Proteins of the synapse-enriched P2 fraction from mouse hippocampus (rows 1–219 of 3071)

Hippocampi from adult mice were homogenized, and the crude synaptosomal (P2) fraction was collected by differential centrifugation. This fraction holds nerve terminals, their mitochondria and membranes from outside the cell bodies. Samples came from control mice and from transgenic mice overexpressing either the wild-type SHANK2A scaffold protein or a truncated SHANK2A(R462X) variant lacking the SAM domain, and all are pooled here.

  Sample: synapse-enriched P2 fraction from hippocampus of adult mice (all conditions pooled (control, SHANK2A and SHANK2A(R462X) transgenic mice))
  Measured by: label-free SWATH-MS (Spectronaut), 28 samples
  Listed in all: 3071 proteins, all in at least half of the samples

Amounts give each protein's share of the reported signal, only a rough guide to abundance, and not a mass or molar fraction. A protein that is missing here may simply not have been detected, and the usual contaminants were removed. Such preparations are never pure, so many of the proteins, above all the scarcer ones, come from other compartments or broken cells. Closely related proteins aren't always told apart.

  ATP synthase F(1) complex subunit alpha, mitochondrial (Atp5f1a); 2.5%, annotated in: mitochondrion and cell membrane
  ADP/ATP translocase 1 (Slc25a4); 1.6%, annotated in: mitochondrion and membrane
  Sodium/potassium-transporting ATPase subunit beta-1 (Atp1b1); 1.2%, annotated in: cell membrane and apical cell membrane
  Myelin basic protein (Mbp); 1.2%, annotated in: myelin membrane and cytoplasm
  ATP synthase F(1) complex catalytic subunit beta, mitochondrial (Atp5f1b); 1.2%, annotated in: mitochondrion
  Malate dehydrogenase, mitochondrial (Mdh2); 1.2%, annotated in: mitochondrion
  Non-selective voltage-gated ion channel VDAC1 (Vdac1); 1.1%, annotated in: mitochondrion and cell membrane
  Pyruvate kinase PKM (Pkm); 1%, annotated in: cytoplasm and nucleus
  Actin, cytoplasmic 2 (Actg1/Actc1/Actg2/…); 0.94%, annotated in: cytoplasm and cytoskeleton
  Sodium/potassium-transporting ATPase subunit alpha-3 (Atp1a3); 0.94%, annotated in: cell membrane
  Tubulin alpha-1A chain (Tuba1a/Tuba3a/Tuba4a); 0.84%, annotated in: cytoplasm and cytoskeleton
  ADP/ATP translocase 2 (Slc25a5); 0.83%, annotated in: mitochondrion and membrane
  Neuronal membrane glycoprotein M6-a (Gpm6a); 0.79%, annotated in: cell membrane and cell projection
  Synaptophysin (Syp); 0.79%, annotated in: cytoplasmic vesicle and secretory vesicle
  Aspartate aminotransferase, mitochondrial (Got2); 0.78%, annotated in: mitochondrion and cell membrane
  Creatine kinase U-type, mitochondrial (Ckmt1); 0.74%, annotated in: mitochondrion
  Myelin proteolipid protein (Plp1); 0.72%, annotated in: cell membrane and myelin membrane
  Creatine kinase B-type (Ckb); 0.69%, annotated in: cytoplasm and cytosol
  Calcium/calmodulin-dependent protein kinase type II subunit alpha (Camk2a); 0.69%, annotated in: cytoplasm and synapse
  Ras-related protein Rab-6B (Rab6b); 0.69%, annotated in: Golgi and endoplasmic reticulum
  Glutamine synthetase (Glul); 0.68%, annotated in: cytoplasm and cytosol
  ATP synthase peripheral stalk subunit OSCP, mitochondrial (Atp5po); 0.64%, annotated in: mitochondrion
  Syntaxin-binding protein 1 (Stxbp1); 0.63%, annotated in: cytoplasm and cytosol
  Heat shock cognate 71 kDa protein (Hspa8); 0.62%, annotated in: cytoplasm and melanosome
  Vesicle-fusing ATPase (Nsf); 0.62%, annotated in: cytoplasm
  Ras-related protein Rab-3D (Rab3d); 0.61%, annotated in: cell membrane
  Glyceraldehyde-3-phosphate dehydrogenase (Gapdh); 0.55%, annotated in: cytoplasm and cytosol
  Calmodulin-3 (Calm3/Calm2/Calm1/…); 0.53%, annotated in: cytoplasm and cytoskeleton
  Tubulin alpha-4A chain (Tuba4a); 0.53%, annotated in: cytoplasm and cytoskeleton
  Thy-1 membrane glycoprotein (Thy1); 0.52%, annotated in: cell membrane
  Excitatory amino acid transporter 2 (Slc1a2); 0.51%, annotated in: cell membrane
  Non-selective voltage-gated ion channel VDAC2 (Vdac2); 0.49%
  Synapsin-2 (Syn2); 0.47%, annotated in: synapse
  Aconitate hydratase, mitochondrial (Aco2); 0.47%, annotated in: mitochondrion
  Synapsin-1 (Syn1); 0.44%, annotated in: synapse and Golgi
  Cytochrome c oxidase subunit 2 (Mtco2); 0.43%, annotated in: mitochondrion
  Ras-related protein Rab-3A (Rab3a); 0.43%, annotated in: cytoplasm and cytosol
  Guanine nucleotide-binding protein G(o) subunit alpha (Gnao1); 0.42%, annotated in: cell membrane and membrane
  Guanine nucleotide-binding protein G(I)/G(S)/G(T) subunit beta-1 (Gnb1); 0.41%
  ATP synthase F(0) complex subunit f, mitochondrial (Atp5mf); 0.41%, annotated in: mitochondrion
  Citrate synthase, mitochondrial (Cs); 0.4%, annotated in: mitochondrion
  Cytochrome b-c1 complex subunit 1, mitochondrial (Uqcrc1); 0.39%, annotated in: mitochondrion
  Contactin-1 (Cntn1); 0.38%, annotated in: cell membrane
  Cytochrome c oxidase subunit 5B, mitochondrial (Cox5b); 0.37%, annotated in: mitochondrion
  14-3-3 protein zeta/delta (Ywhaz); 0.36%, annotated in: cytoplasm and melanosome
  Sodium/potassium-transporting ATPase subunit alpha-2 (Atp1a2); 0.36%, annotated in: membrane and cell membrane
  Dihydropyrimidinase-related protein 2 (Dpysl2); 0.35%, annotated in: cytoplasm and cytosol
  Hexokinase-1 (Hk1); 0.35%, annotated in: mitochondrion and cytoplasm
  Tubulin beta-4B chain (Tubb4b); 0.35%, annotated in: cytoplasm and cytoskeleton
  Excitatory amino acid transporter 1 (Slc1a3); 0.35%, annotated in: cell membrane
  Pyruvate dehydrogenase E1 component subunit beta, mitochondrial (Pdhb); 0.34%, annotated in: mitochondrion
  Peptidyl-prolyl cis-trans isomerase A (Ppia); 0.34%, annotated in: cytoplasm and secreted
  Cytochrome c oxidase subunit NDUFA4 (Ndufa4); 0.33%, annotated in: mitochondrion
  Clathrin heavy chain 1 (Cltc); 0.33%, annotated in: cytoplasmic vesicle membrane and membrane
  Sodium/potassium-transporting ATPase subunit alpha-1 (Atp1a1); 0.32%, annotated in: cell membrane and basolateral cell membrane
  Spectrin alpha chain, non-erythrocytic 1 (Sptan1); 0.32%, annotated in: cytoplasm and cytoskeleton
  Solute carrier family 25 member 3 (Slc25a3); 0.32%, annotated in: mitochondrion
  Ras-related C3 botulinum toxin substrate 1 (Rac1/Rac2); 0.32%, annotated in: cell membrane and melanosome
  V-type proton ATPase subunit d 1 (Atp6v0d1); 0.31%, annotated in: membrane and lysosome
  Glutamate dehydrogenase 1, mitochondrial (Glud1); 0.31%, annotated in: mitochondrion and endoplasmic reticulum
  Phosphoglycerate kinase 1 (Pgk1); 0.29%, annotated in: cytoplasm and cytosol
  V-type proton ATPase 116 kDa subunit a 1 (Atp6v0a1); 0.28%, annotated in: cytoplasmic vesicle and clathrin-coated vesicle membrane
  Cytochrome b-c1 complex subunit Rieske, mitochondrial (Uqcrfs1); 0.28%, annotated in: mitochondrion
  Plasma membrane calcium-transporting ATPase 1 (Atp2b1); 0.27%, annotated in: cell membrane and basolateral cell membrane
  Cytochrome c oxidase subunit 4 isoform 1, mitochondrial (Cox4i1); 0.27%, annotated in: mitochondrion
  2',3'-cyclic-nucleotide 3'-phosphodiesterase (Cnp); 0.27%, annotated in: membrane and melanosome
  Mitochondrial 2-oxoglutarate/malate carrier protein (Slc25a11); 0.27%, annotated in: mitochondrion
  Septin-5 (Septin5); 0.27%, annotated in: cytoplasm and cytoskeleton
  Calcium-transporting ATPase (Atp2b3); 0.26%
  Electrogenic aspartate/glutamate antiporter SLC25A12, mitochondrial (Slc25a12); 0.26%, annotated in: mitochondrion
  Syntaxin-1B (Stx1b); 0.26%, annotated in: membrane
  Protein MAL2 (Mal2); 0.25%, annotated in: cell membrane and apical cell membrane
  Peroxiredoxin-5, mitochondrial (Prdx5); 0.25%, annotated in: mitochondrion and cytoplasm
  Neuroplastin (Nptn); 0.25%, annotated in: cell membrane and postsynaptic density
  Synaptotagmin-1 (Syt1); 0.25%, annotated in: cytoplasmic vesicle and secretory vesicle membrane
  Non-selective voltage-gated ion channel VDAC3 (Vdac3); 0.24%, annotated in: mitochondrion and membrane
  ATP synthase F(0) complex subunit 8 (Mtatp8); 0.24%, annotated in: mitochondrion
  Synaptosomal-associated protein 25 (Snap25); 0.24%, annotated in: cytoplasm and perinuclear region
  ATP synthase peripheral stalk subunit d, mitochondrial (Atp5pd); 0.24%, annotated in: mitochondrion
  Cofilin-1 (Cfl1); 0.23%, annotated in: nucleus and cytoplasm
  Dynamin-1 (Dnm1); 0.22%, annotated in: cell membrane and membrane
  Pyruvate dehydrogenase E1 component subunit alpha, somatic form, mitochondrial (Pdha1); 0.22%, annotated in: mitochondrion
  ATP synthase F(0) complex subunit e, mitochondrial (Atp5me); 0.22%, annotated in: mitochondrion
  Synaptogyrin-3 (Syngr3); 0.22%, annotated in: cytoplasmic vesicle and secretory vesicle
  Actin-related protein 2/3 complex subunit 4 (Arpc4); 0.21%, annotated in: cytoplasm and cytoskeleton
  10 kDa heat shock protein, mitochondrial (Hspe1); 0.21%, annotated in: mitochondrion
  Septin (Septin7); 0.21%
  Cytochrome b-c1 complex subunit 8 (Uqcrq); 0.21%, annotated in: mitochondrion
  Synaptogyrin-1 (Syngr1); 0.21%, annotated in: cytoplasmic vesicle and secretory vesicle
  Guanine nucleotide-binding protein G(I)/G(S)/G(T) subunit beta-2 (Gnb2); 0.2%, annotated in: cytoplasm and perinuclear region
  Glutathione S-transferase Mu 1 (Gstm1); 0.2%, annotated in: cytoplasm
  Prohibitin 1 (Phb1); 0.2%, annotated in: mitochondrion and nucleus
  Isocitrate dehydrogenase [NAD] subunit alpha, mitochondrial (Idh3a); 0.2%, annotated in: mitochondrion
  CDGSH iron-sulfur domain-containing protein 1 (Cisd1); 0.19%, annotated in: mitochondrion
  Tubulin beta-2A chain (Tubb2a); 0.19%, annotated in: cytoplasm and cytoskeleton
  Dehydrogenase/reductase SDR family member 7B (Dhrs7b); 0.18%, annotated in: endoplasmic reticulum
  NADH-ubiquinone oxidoreductase 75 kDa subunit, mitochondrial (Ndufs1); 0.18%, annotated in: mitochondrion
  Cytochrome c oxidase subunit 6C (Cox6c); 0.18%, annotated in: mitochondrion
  V-type proton ATPase subunit E 1 (Atp6v1e1); 0.18%, annotated in: apical cell membrane and cytoplasmic vesicle
  V-type proton ATPase subunit B, brain isoform (Atp6v1b2); 0.18%, annotated in: apical cell membrane and melanosome
  Triosephosphate isomerase (Tpi1); 0.17%, annotated in: cytoplasm
  NADH dehydrogenase [ubiquinone] iron-sulfur protein 3, mitochondrial (Ndufs3); 0.17%, annotated in: mitochondrion
  Prohibitin-2 (Phb2); 0.17%, annotated in: mitochondrion and cytoplasm
  Dihydrolipoyl dehydrogenase, mitochondrial (Dld); 0.17%, annotated in: mitochondrion and nucleus
  Electrogenic aspartate/glutamate antiporter SLC25A13, mitochondrial (Slc25a13); 0.17%, annotated in: mitochondrion
  Fructose-bisphosphate aldolase A (Aldoa); 0.17%, annotated in: cytoplasm and myofibril
  ATP synthase F(0) complex subunit g, mitochondrial (Atp5mg); 0.17%, annotated in: mitochondrion
  Spectrin beta chain, non-erythrocytic 1 (Sptbn1); 0.16%, annotated in: cytoplasm and cytoskeleton
  Copine-6 (Cpne6); 0.16%, annotated in: cytoplasm and cell membrane
  Cytochrome b-c1 complex subunit 9 (Uqcr10); 0.16%, annotated in: mitochondrion
  L-lactate dehydrogenase B chain (Ldhb); 0.15%, annotated in: cytoplasm and mitochondrion
  Heat shock protein HSP 90-beta (Hsp90ab1); 0.15%, annotated in: cytoplasm and melanosome
  NADH dehydrogenase [ubiquinone] 1 alpha subcomplex subunit 10, mitochondrial (Ndufa10); 0.15%, annotated in: mitochondrion
  Mitochondrial glutamate carrier 1 (Slc25a22); 0.15%, annotated in: mitochondrion
  60 kDa heat shock protein, mitochondrial (Hspd1); 0.15%, annotated in: mitochondrion
  Acetyl-CoA acetyltransferase, mitochondrial (Acat1); 0.15%, annotated in: mitochondrion
  Cytochrome b-c1 complex subunit 2, mitochondrial (Uqcrc2); 0.15%, annotated in: mitochondrion
  Cytochrome c oxidase subunit 6B1 (Cox6b1); 0.15%, annotated in: mitochondrion
  D-beta-hydroxybutyrate dehydrogenase, mitochondrial (Bdh1); 0.15%, annotated in: mitochondrion
  Succinate dehydrogenase [ubiquinone] iron-sulfur subunit, mitochondrial (Sdhb); 0.14%, annotated in: mitochondrion
  Ragulator complex protein LAMTOR1 (Lamtor1); 0.14%, annotated in: lysosome and late endosome membrane
  Aspartate aminotransferase, cytoplasmic (Got1); 0.14%, annotated in: cytoplasm
  Neuronal-specific septin-3 (Septin3); 0.14%, annotated in: cytoplasm and cytoskeleton
  Neural cell adhesion molecule 1 (Ncam1); 0.14%, annotated in: cell membrane
  Stress-70 protein, mitochondrial (Hspa9); 0.14%, annotated in: mitochondrion and nucleus
  Gamma-enolase (Eno2); 0.13%, annotated in: cytoplasm and cell membrane
  Phospholipid phosphatase 3 (Plpp3); 0.13%, annotated in: cell membrane and basolateral cell membrane
  Ras/Rap GTPase-activating protein SynGAP (Syngap1); 0.13%, annotated in: membrane and synapse
  ATP synthase F(1) complex subunit gamma, mitochondrial (Atp5f1c); 0.13%, annotated in: mitochondrion
  Neurofascin (Nfasc); 0.13%
  Macrophage migration inhibitory factor (Mif); 0.13%, annotated in: secreted and cytoplasm
  Ras-related protein Rab-2A (Rab2a); 0.13%, annotated in: endoplasmic reticulum and melanosome
  Microtubule-associated protein 6 (Map6); 0.13%, annotated in: cytoplasm and cytoskeleton
  Malate dehydrogenase, cytoplasmic (Mdh1); 0.13%, annotated in: cytoplasm and cytosol
  Dihydrolipoyllysine-residue acetyltransferase component of pyruvate dehydrogenase complex, mitochondrial (Dlat); 0.13%, annotated in: mitochondrion
  NADH dehydrogenase [ubiquinone] flavoprotein 2, mitochondrial (Ndufv2); 0.12%, annotated in: mitochondrion
  AP-2 complex subunit alpha-1 (Ap2a1); 0.12%, annotated in: cell membrane and membrane
  Sodium- and chloride-dependent GABA transporter 3 (Slc6a11); 0.12%, annotated in: cell membrane
  Dihydropyrimidinase-related protein 1 (Crmp1); 0.12%, annotated in: cytoplasm and cytoskeleton
  NADH dehydrogenase [ubiquinone] 1 beta subcomplex subunit 6 (Ndufb6); 0.12%, annotated in: mitochondrion
  Cytochrome b-c1 complex subunit 7 (Uqcrb); 0.12%, annotated in: mitochondrion
  NADH dehydrogenase [ubiquinone] flavoprotein 1, mitochondrial (Ndufv1); 0.12%, annotated in: mitochondrion
  Calreticulin (Calr); 0.12%, annotated in: endoplasmic reticulum and cytoplasm
  Guanine nucleotide-binding protein G(I)/G(S)/G(O) subunit gamma-2 (Gng2); 0.12%, annotated in: cell membrane
  Protein kinase C gamma type (Prkcg); 0.12%, annotated in: cytoplasm and perinuclear region
  Microtubule-associated protein 2 (Map2); 0.12%, annotated in: cytoplasm and cytoskeleton
  Peroxiredoxin-2 (Prdx2); 0.12%, annotated in: cytoplasm
  Cell adhesion molecule 2 (Cadm2); 0.12%, annotated in: cell membrane and synapse
  Ras-related protein Rab-11B (Rab11b/Rab11a); 0.12%, annotated in: recycling endosome membrane and cytoplasmic vesicle
  14-3-3 protein epsilon (Ywhae); 0.11%, annotated in: nucleus and cytoplasm
  Alpha-enolase (Eno1); 0.11%, annotated in: cytoplasm and cell membrane
  L-lactate dehydrogenase A chain (Ldha); 0.11%, annotated in: cytoplasm
  Transcriptional activator protein Pur-alpha (Pura); 0.11%, annotated in: nucleus
  Sideroflexin-3 (Sfxn3); 0.11%, annotated in: mitochondrion
  Ubiquitin carboxyl-terminal hydrolase isozyme L1 (Uchl1); 0.11%, annotated in: cytoplasm and endoplasmic reticulum
  Endoplasmin (Hsp90b1); 0.11%, annotated in: endoplasmic reticulum and sarcoplasmic reticulum lumen
  NADH dehydrogenase [ubiquinone] 1 alpha subcomplex subunit 13 (Ndufa13); 0.11%, annotated in: mitochondrion and nucleus
  Sodium/potassium-transporting ATPase subunit beta-2 (Atp1b2); 0.11%, annotated in: cell membrane
  Paralemmin-1 (Palm); 0.11%, annotated in: cell membrane and cell projection
  Calnexin (Canx); 0.11%, annotated in: endoplasmic reticulum and mitochondrion
  Lymphocyte antigen 6H (Ly6h); 0.11%, annotated in: cell membrane
  Vesicular glutamate transporter 1 (Slc17a7); 0.11%, annotated in: cytoplasmic vesicle and secretory vesicle
  Synaptic vesicle glycoprotein 2A (Sv2a); 0.11%, annotated in: presynapse and cytoplasmic vesicle
  Rho-related GTP-binding protein RhoB (Rhob); 0.11%, annotated in: late endosome membrane and cell membrane
  Glycerol-3-phosphate dehydrogenase, mitochondrial (Gpd2); 0.1%, annotated in: mitochondrion
  Peroxiredoxin-6 (Prdx6); 0.1%, annotated in: cytoplasm and lysosome
  NADH dehydrogenase [ubiquinone] iron-sulfur protein 4, mitochondrial (Ndufs4); 0.1%, annotated in: mitochondrion
  Dihydrolipoyllysine-residue succinyltransferase component of 2-oxoglutarate dehydrogenase complex, mitochondrial (Dlst); 0.1%, annotated in: mitochondrion and nucleus
  Small ribosomal subunit protein uS3 (Rps3); 0.1%, annotated in: cytoplasm and nucleus
  Succinate--CoA ligase [ADP-forming] subunit beta, mitochondrial (Sucla2); 0.1%, annotated in: mitochondrion
  Sodium/calcium exchanger 2 (Slc8a2); 0.1%, annotated in: cell membrane and basolateral cell membrane
  NADH dehydrogenase [ubiquinone] 1 beta subcomplex subunit 5, mitochondrial (Ndufb5); 0.1%, annotated in: mitochondrion
  NADH dehydrogenase [ubiquinone] iron-sulfur protein 7, mitochondrial (Ndufs7); 0.1%, annotated in: mitochondrion
  Peroxiredoxin-1 (Prdx1); 0.099%, annotated in: cytoplasm
  Calcium/calmodulin-dependent protein kinase type II subunit beta (Camk2b); 0.099%, annotated in: cytoplasm and cytoskeleton
  V-type proton ATPase catalytic subunit A (Atp6v1a); 0.099%, annotated in: cytoplasm and cytosol
  V-type proton ATPase subunit C 1 (Atp6v1c1); 0.098%, annotated in: cytoplasmic vesicle and secretory vesicle
  Fructose-bisphosphate aldolase C (Aldoc); 0.098%
  Actin-related protein 2/3 complex subunit 1A (Arpc1a); 0.098%, annotated in: cytoplasm and cytoskeleton
  Isocitrate dehydrogenase [NAD] subunit gamma 1, mitochondrial (Idh3g); 0.098%, annotated in: mitochondrion
  NADH dehydrogenase [ubiquinone] 1 alpha subcomplex subunit 9, mitochondrial (Ndufa9); 0.097%, annotated in: mitochondrion
  Glucose-6-phosphate isomerase (Gpi); 0.097%, annotated in: cytoplasm and secreted
  Elongation factor 1-alpha 2 (Eef1a2); 0.096%, annotated in: endoplasmic reticulum
  Protein phosphatase 3 catalytic subunit alpha (Ppp3ca); 0.096%, annotated in: cytoplasm and cell membrane
  Tubulin beta-5 chain (Tubb5); 0.096%, annotated in: cytoplasm and cytoskeleton
  Succinate dehydrogenase [ubiquinone] cytochrome b small subunit, mitochondrial (Sdhd); 0.096%, annotated in: mitochondrion
  Protein NDRG2 (Ndrg2); 0.096%, annotated in: cytoplasm and perinuclear region
  Glutaminase kidney isoform, mitochondrial (Gls); 0.096%, annotated in: mitochondrion and cytoplasm
  Cytochrome c oxidase subunit 7A2, mitochondrial (Cox7a2); 0.095%, annotated in: mitochondrion
  Glutamate receptor 2 (Gria2); 0.095%, annotated in: cell membrane and postsynaptic cell membrane
  NADH dehydrogenase [ubiquinone] 1 subunit C2 (Ndufc2); 0.094%, annotated in: mitochondrion
  Oligodendrocyte-myelin glycoprotein (Omg); 0.093%, annotated in: cell membrane
  Synaptotagmin-5 (Syt5); 0.093%, annotated in: cytoplasmic vesicle and secretory vesicle
  Electrogenic sodium bicarbonate cotransporter 1 (Slc4a4); 0.093%, annotated in: basolateral cell membrane and cell membrane
  Cytochrome c1, heme protein, mitochondrial (Cyc1); 0.091%, annotated in: mitochondrion
  Opioid binding protein/cell adhesion molecule-like (Opcml); 0.091%
  Neuronal membrane glycoprotein M6-b (Gpm6b); 0.09%, annotated in: membrane and cell membrane
  Transforming protein RhoA (Rhoa/Rhoc); 0.089%, annotated in: cell membrane and cytoplasm
  Actin-related protein 2/3 complex subunit 2 (Arpc2); 0.089%, annotated in: cytoplasm and cytoskeleton
  AP-2 complex subunit mu (Ap2m1); 0.089%, annotated in: cell membrane and membrane
  Actin-related protein 2 (Actr2); 0.088%, annotated in: cytoplasm and cytoskeleton
  AP-2 complex subunit alpha-2 (Ap2a2); 0.088%, annotated in: cell membrane and membrane
  Nucleoside diphosphate kinase B (Nme2); 0.088%, annotated in: cytoplasm and cell projection
  CaM kinase-like vesicle-associated protein (Camkv); 0.087%, annotated in: cell membrane and cytoplasmic vesicle membrane
  Neurochondrin (Ncdn); 0.086%, annotated in: cytoplasm and cytosol
  Thioredoxin-dependent peroxide reductase, mitochondrial (Prdx3); 0.086%, annotated in: mitochondrion and cytoplasm
  Fumarate hydratase, mitochondrial (Fh); 0.086%, annotated in: mitochondrion and cytoplasm
  Endoplasmic reticulum chaperone BiP (Hspa5); 0.086%, annotated in: endoplasmic reticulum and melanosome
  Brevican core protein (Bcan); 0.086%, annotated in: secreted and extracellular space
  Microtubule-associated protein tau (Mapt); 0.086%, annotated in: cytoplasm and cytosol
  V-type proton ATPase subunit S1 (Atp6ap1); 0.086%, annotated in: endoplasmic reticulum and cytoplasmic vesicle
  NADH dehydrogenase [ubiquinone] iron-sulfur protein 8, mitochondrial (Ndufs8); 0.086%, annotated in: mitochondrion
  Ras-related protein Rab-7a (Rab7a); 0.085%, annotated in: cytoplasmic vesicle and phagosome membrane
  Glutamate receptor (Gria1); 0.085%
  Tyrosine-protein phosphatase non-receptor type substrate 1 (Sirpa); 0.085%, annotated in: membrane
  4-aminobutyrate aminotransferase, mitochondrial (Abat); 0.085%, annotated in: mitochondrion
  Mitochondrial import receptor subunit TOM70 (Tomm70); 0.084%, annotated in: mitochondrion
  Elongation factor 1-alpha 1 (Eef1a1); 0.083%, annotated in: cytoplasm and nucleus
  Annexin (Anxa6); 0.082%

The list is led by mitochondrial energy proteins (ATP synthase subunits, ADP/ATP translocases, Mdh2, Vdac1) and the neuronal Na+/K+-ATPase. These sit alongside synaptic vesicle and release machinery (synaptophysin, synapsins 1 and 2, Rab3a, Stxbp1, Nsf), as expected for nerve terminals. Myelin proteins (Mbp, Plp1) and astrocyte proteins (Glul, Slc1a2) show that the fraction is crude, and myelin basic protein even outranks synaptophysin. Values are each protein's share of the total measured intensity, not absolute amounts.